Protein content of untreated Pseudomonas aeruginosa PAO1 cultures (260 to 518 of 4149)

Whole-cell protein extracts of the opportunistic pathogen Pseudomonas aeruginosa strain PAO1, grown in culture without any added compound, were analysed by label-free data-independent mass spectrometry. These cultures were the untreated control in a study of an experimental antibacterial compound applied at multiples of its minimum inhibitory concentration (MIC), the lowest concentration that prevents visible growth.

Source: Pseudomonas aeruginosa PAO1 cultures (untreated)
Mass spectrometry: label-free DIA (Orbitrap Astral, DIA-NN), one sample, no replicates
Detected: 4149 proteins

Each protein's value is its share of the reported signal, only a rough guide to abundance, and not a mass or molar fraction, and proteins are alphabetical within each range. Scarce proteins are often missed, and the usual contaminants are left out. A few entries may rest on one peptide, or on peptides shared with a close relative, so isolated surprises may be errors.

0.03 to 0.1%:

| gene | protein |
| --- | --- |
| accA | Acetyl-coenzyme A carboxylase carboxyl transferase subunit alpha |
| accD | Acetyl-coenzyme A carboxylase carboxyl transferase subunit beta |
| ackA | Acetate kinase |
| acsA1 | Acetyl-coenzyme A synthetase 1 |
| acsA2 | Acetyl-coenzyme A synthetase 2 |
| adhC | S-(hydroxymethyl)glutathione dehydrogenase |
| adk | Adenylate kinase |
| alaS | Alanine--tRNA ligase |
| algC | Phosphomannomutase/phosphoglucomutase |
| algR | Positive alginate biosynthesis regulatory protein |
| amrA | Putative membrane fusion protein |
| ansB | Glutaminase-asparaginase |
| argG | Argininosuccinate synthase |
| argS | Arginine--tRNA ligase |
| aruC | Succinylornithine transaminase/acetylornithine aminotransferase |
| aruG | Arginine N-succinyltransferase subunit beta |
| aspC | Aspartate aminotransferase |
| astB | N-succinylarginine dihydrolase |
| astD | N-succinylglutamate 5-semialdehyde dehydrogenase |
| astE | Succinylglutamate desuccinylase |
| atpB | ATP synthase subunit a |
| atpH | ATP synthase subunit delta |
| bamB | Outer membrane protein assembly factor BamB |
| bamD | Outer membrane protein assembly factor BamD |
| betB | NAD/NADP-dependent betaine aldehyde dehydrogenase |
| carA | Carbamoyl phosphate synthase small chain |
| cc4 | Cytochrome c4 |
| ccoO1 | Cytochrome c oxidase, cbb3-type, CcoO subunit |
| ccoO2 | Cytochrome c oxidase, cbb3-type, CcoO subunit |
| ccpA | Cytochrome c551 peroxidase |
| cheY | Chemotaxis protein CheY |
| clpB | Chaperone protein ClpB |
| cspA | Major cold shock protein CspA |
| cycB | Cytochrome c5 |
| cysB | Transcriptional regulator CysB |
| cysI | Sulfite reductase |
| cysK | Cysteine synthase |
| cysP | Thiosulfate-binding protein |
| cysS | Cysteine--tRNA ligase |
| dacC | serine-type D-Ala-D-Ala carboxypeptidase |
| dapD | 2,3,4,5-tetrahydropyridine-2,6-dicarboxylate N-succinyltransferase |
| dhcB | 3-oxoadipate CoA-transferase |
| dnaJ | Chaperone protein DnaJ |
| eco | Ecotin |
| edd | Phosphogluconate dehydratase |
| fabA | 3-hydroxydecanoyl-[acyl-carrier-protein] dehydratase |
| fabD | Malonyl CoA-acyl carrier protein transacylase |
| fabV | Enoyl-[acyl-carrier-protein] reductase [NADH] |
| fadB | Fatty acid oxidation complex subunit alpha |
| fbp | Fructose-1,6-bisphosphatase class 1 |
| fdxA | Ferredoxin 1 |
| fimV | Motility hub protein FimV |
| flgI | Flagellar P-ring protein |
| ftsA | Cell division protein FtsA |
| galU | UTP--glucose-1-phosphate uridylyltransferase |
| gcdH | glutaryl-CoA dehydrogenase (ETF) |
| gcvH2 | Glycine cleavage system H protein 2 |
| gcvT2 | aminomethyltransferase |
| glnS | Glutamine--tRNA ligase |
| gloA1 | Lactoylglutathione lyase |
| glyA2 | Serine hydroxymethyltransferase 2 |
| glyA3 | Serine hydroxymethyltransferase 3 |
| glyQ | Glycine--tRNA ligase alpha subunit |
| gmhA | Phosphoheptose isomerase |
| gpuP | 3-guanidinopropionate transport protein |
| grpE | Protein GrpE |
| guaA | GMP synthase [glutamine-hydrolyzing] |
| gyrA | DNA gyrase subunit A |
| gyrB | DNA gyrase subunit B |
| hchA | Protein/nucleic acid deglycase HchA |
| hcp1 | Protein hcp1 |
| hemL | Glutamate-1-semialdehyde 2,1-aminomutase |
| hflK | Protein HflK |
| hfq | RNA-binding protein Hfq |
| hisF1 | Imidazole glycerol phosphate synthase subunit hisF1 |
| hpaB | 4-hydroxyphenylacetate 3-monooxygenase oxygenase component |
| hslU | ATP-dependent protease ATPase subunit HslU |
| htpX | Protease HtpX |
| hutU | Urocanate hydratase |
| idh | Isocitrate dehydrogenase [NADP] |
| ilvC | Ketol-acid reductoisomerase (NADP(+)) |
| ilvE | Branched-chain-amino-acid aminotransferase |
| infA | Translation initiation factor IF-1 |
| infB | Translation initiation factor IF-2 |
| infC | Translation initiation factor IF-3 |
| iscS | Cysteine desulfurase IscS |
| lasB | Elastase |
| ldcA | Lysine decarboxylase LdcA |
| leuA | 2-isopropylmalate synthase |
| leuS | Leucine--tRNA ligase |
| liuA | Isovaleryl-CoA dehydrogenase, mitochondrial |
| lptD | LPS-assembly protein LptD |
| lptH | Lipopolysaccharide export system protein LptH |
| lpxC | UDP-3-O-acyl-N-acetylglucosamine deacetylase |
| ltaE | Low specificity L-threonine aldolase |
| lysC | Aspartokinase |
| lysS | Lysine--tRNA ligase |
| maiA | Maleylacetoacetate isomerase |
| mexG | DoxX family protein |
| mgtE | Magnesium transporter MgtE |
| mliC | Membrane-bound lysozyme inhibitor of C-type lysozyme |
| morA | cyclic-guanylate-specific phosphodiesterase |
| mqo2 | Probable malate:quinone oxidoreductase 2 |
| mreB | Cell shape-determining protein MreB |
| murA | UDP-N-acetylglucosamine 1-carboxyvinyltransferase |
| nicP_1 | Porin |
| nosZ | Nitrous-oxide reductase |
| nrdJb | ribonucleoside-diphosphate reductase |
| nudJ | Phosphatase NudJ |
| nuoC | NADH-quinone oxidoreductase subunit C/D |
| nuoG | NADH-quinone oxidoreductase subunit G |
| nusA | Transcription termination/antitermination protein NusA |
| nusG | Transcription termination/antitermination protein NusG |
| opgG | Glucans biosynthesis protein G |
| PA0269 | Carboxymuconolactone decarboxylase-like domain-containing protein |
| PA0314 | L-cysteine transporter of ABC system FliY |
| PA0317 | D-2-hydroxyglutarate dehydrogenase |
| PA0318 | Fumarylacetoacetase-like C-terminal domain-containing protein |
| PA0449 | HotDog ACOT-type domain-containing protein |
| PA0459 | Probable ClpA/B protease ATP binding subunit |
| PA0468 | Virginiamycin B lyase |
| PA0537 | LemA family protein |
| PA0747 | methylmalonate-semialdehyde dehydrogenase (CoA acylating) |
| PA0786 | Guanidinium exporter |
| PA0838 | Glutathione peroxidase |
| PA0900 | Topoisomerase II |
| PA0902 | Low specificity L-threonine aldolase |
| PA0943 | Dehydrogenase |
| PA0959 | HIT domain-containing protein |
| PA1011 | Outer membrane protein assembly factor BamC |
| PA1068 | Probable heat shock protein (Hsp90 family) |
| PA1076 | Acetyl-CoA carboxylase alpha subunit |
| PA1122 | Probable peptide deformylase |
| PA1202 | Probable hydrolase |
| PA1260 | Amino acid ABC transporter periplasmic binding protein |
| PA1288 | Probable outer membrane protein |
| PA1324 | Carboxypeptidase regulatory-like domain-containing protein |
| PA1339 | Amino acid ABC transporter ATP binding protein |
| PA1344 | Probable short-chain dehydrogenase |
| PA1487 | ATP:glycerol 3-phosphotransferase |
| PA1658 | Type VI secretion system contractile sheath large subunit |
| PA1677 | Isochorismatase-like domain-containing protein |
| PA1737 | Probable 3-hydroxyacyl-CoA dehydrogenase |
| PA1742 | Probable amidotransferase |
| PA1746 | Macro domain-containing protein |
| PA2204 | Probable binding protein component of ABC transporter |
| PA2226 | Uncharacterized protein |
| PA2318 | (S)-ureidoglycine aminohydrolase cupin domain-containing protein |
| PA2417 | Probable transcriptional regulator |
| PA2504 | Immunity protein Imm33 domain-containing protein |
| PA2659 | PepSY domain-containing protein |
| PA2707 | AAA+ ATPase domain-containing protein |
| PA2776 | FAD dependent oxidoreductase domain-containing protein |
| PA2805 | Chromosome partitioning protein ParA |
| PA2854 | L,D-TPase catalytic domain-containing protein |
| PA2918 | Probable short-chain dehydrogenase |
| PA3017 | Universal stress protein |
| PA3031 | Lipoprotein YgdI/YgdR-like SH3-like domain-containing protein |
| PA3040 | DUF883 domain-containing protein |
| PA3262 | Peptidyl-prolyl cis-trans isomerase |
| PA3302 | MaoC-like domain-containing protein |
| PA3347 | STAS domain-containing protein |
| PA3349 | Probable chemotaxis protein |
| PA3356 | GS catalytic domain-containing protein |
| PA3417 | Pyruvate dehydrogenase E1 component subunit alpha |
| PA3628 | S-formylglutathione hydrolase |
| PA3641 | Probable amino acid permease |
| PA3647 | Skp-like protein |
| PA3723 | Probable FMN oxidoreductase |
| PA3822 | Sec translocon accessory complex subunit YajC |
| PA3836 | ABC transporter substrate-binding protein |
| PA3931 | Methionine ABC transporter substrate-binding protein |
| PA4015 | MaoC-like domain-containing protein |
| PA4131 | Probable iron-sulfur protein |
| PA4333 | Fumarate hydratase class I |
| PA4336 | DJ-1/PfpI domain-containing protein |
| PA4372 | Imelysin-like domain-containing protein |
| PA4453 | Toluene tolerance protein |
| PA4495 | DUF541 domain-containing protein |
| PA4496 | Probable binding protein component of ABC transporter |
| PA4606 | CstA N-terminal domain-containing protein |
| PA4611 | DUF465 domain-containing protein |
| PA4632 | Peptidase M48 domain-containing protein |
| PA4639 | Lipoprotein |
| PA4793 | DUF4136 domain-containing protein |
| PA4874 | Phosphate starvation-inducible protein |
| PA4913 | Amino acid binding protein |
| PA5046 | NADP-dependent malic enzyme |
| PA5076 | Probable binding protein component of ABC transporter |
| PA5108 | Outer membrane protein assembly factor BamE domain-containing protein |
| PA5148 | Probable Fe(2+)-trafficking protein |
| PA5177 | Probable hydrolase |
| PA5217 | Probable binding protein component of ABC iron transporter PA5217 |
| PA5258 | Heme biosynthesis operon protein HemX |
| PA5285 | Transcriptional regulator SutA RNAP-binding domain-containing protein |
| PA5303 | RidA family protein |
| PA5313 | Probable pyridoxal-dependent aminotransferase |
| PA5339 | RidA family protein |
| PA5505 | Probable TonB-dependent receptor |
| PA5545 | C4-dicarboxylate ABC transporter |
| panB2 | 3-methyl-2-oxobutanoate hydroxymethyltransferase 2 |
| pchE | Pyochelin synthetase PchE |
| pepA | Cytosol aminopeptidase |
| pepN | Aminopeptidase N |
| phzD1/phzD2 | Phenazine biosynthesis protein PhzD1 |
| phzS | 5-methylphenazine-1-carboxylate 1-monooxygenase |
| pilH | Protein PilH |
| pilN | Type IV pilus inner membrane component PilN |
| piuA | Probable TonB-dependent siderophore receptor PiuA |
| ppiB | Peptidyl-prolyl cis-trans isomerase |
| ppk | Polyphosphate kinase |
| pqsD | Anthraniloyl-CoA anthraniloyltransferase |
| proS | Proline--tRNA ligase |
| prpB | 2-methylisocitrate lyase |
| prs | Ribose-phosphate pyrophosphokinase |
| pslB | Alginate biosynthesis protein AlgA |
| pslE | PslE |
| purA | Adenylosuccinate synthetase |
| purC | Phosphoribosylaminoimidazole-succinocarboxamide synthase |
| purL | Phosphoribosylformylglycinamidine synthase |
| purT | Formate-dependent phosphoribosylglycinamide formyltransferase |
| pykA | Pyruvate kinase |
| pyrR | Bifunctional protein PyrR |
| qor | Quinone oxidoreductase |
| rbsB | D-ribose/D-allose-binding protein |
| rho | Transcription termination factor Rho |
| ribH | 6,7-dimethyl-8-ribityllumazine synthase |
| rmlB | dTDP-glucose 4,6-dehydratase |
| rnd | Ribonuclease D |
| rne | Ribonuclease E |
| rplL | Large ribosomal subunit protein bL12 |
| rplW | Large ribosomal subunit protein uL23 |
| rpmJ | Large ribosomal subunit protein bL36A |
| rpoD | RNA polymerase sigma factor RpoD |
| rpoZ | DNA-directed RNA polymerase subunit omega |
| sdhC | Succinate dehydrogenase cytochrome b556 subunit |
| sdhD | Succinate dehydrogenase hydrophobic membrane anchor subunit |
| secA | Protein translocase subunit SecA |
| secD | Protein translocase subunit SecD |
| secY | Protein translocase subunit SecY |
| serA | D-3-phosphoglycerate dehydrogenase |
| speC | ornithine decarboxylase |
| spuB | Probable glutamine synthetase |
| spuE | Spermidine-binding periplasmic protein SpuE |
| spuF | Spermidine/putrescine import ATP-binding protein PotA |
| spuI | Probable glutamine synthetase |
| sthA | Soluble pyridine nucleotide transhydrogenase |
| suhB | Nus factor SuhB |
| surA | Chaperone SurA |
| tal | Transaldolase |
| tatA | Sec-independent protein translocase protein TatA |
| thrS | Threonine--tRNA ligase |
| tktA | Transketolase |
| tolB | Tol-Pal system protein TolB |
| tolQ | Tol-Pal system protein TolQ |
| tssB1 | Type VI secretion system sheath protein TssB1 |
| tssC1 | Type VI secretion system sheath protein TssC1 |
| ubiE | Ubiquinone/menaquinone biosynthesis C-methyltransferase UbiE |
| vfr | cAMP-activated global transcriptional regulator Vfr |